Title: FAR10 Factor arrest protein 10, Saccharomyces cerevisiae [Q06001]

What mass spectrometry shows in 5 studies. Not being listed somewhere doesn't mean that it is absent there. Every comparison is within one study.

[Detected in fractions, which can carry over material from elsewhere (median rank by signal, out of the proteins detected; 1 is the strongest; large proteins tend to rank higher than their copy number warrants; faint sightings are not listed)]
cultured cells, ER membranes, Elo3 immunoisolation | no. 180 of 2100 (1 study)
cultured cells, ER membranes, Rtn1 immunoisolation | no. 300 of 1600 (1 study)

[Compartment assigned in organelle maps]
endoplasmic reticulum | yeast cells

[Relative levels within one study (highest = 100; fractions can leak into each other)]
fractions of cultured cells: ER membranes, Rtn1 immunoisolation 100, carbonate-washed membranes 18, crude membranes 8, whole 3

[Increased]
desiccated and rehydrated soluble fraction vs total lysate [clarified lysate of Saccharomyces cerevisiae BY4742 cells from log-phase culture]: 1.7-fold (n=3)

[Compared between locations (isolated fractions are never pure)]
Elo3-isolated ER membranes vs whole cell lysate [Saccharomyces cerevisiae cells expressing Elo3 bait grown in SCD complete medium]: 38-fold higher (n=3)
Rtn1-isolated ER membranes vs whole cell lysate [Saccharomyces cerevisiae cells expressing Rtn1 bait grown in SCD complete medium]: 34-fold higher (n=3)

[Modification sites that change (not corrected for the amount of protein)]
S16 phosphorylation (Q06001): 8 days of starvation vs exponential growth, both untreated [Saccharomyces cerevisiae cells grown in SD medium]: 2.7-fold lower (n=3)
S16 phosphorylation (Q06001): starvation vs exponential growth [Saccharomyces cerevisiae BY4741 cells]: 3.5-fold lower (n=2)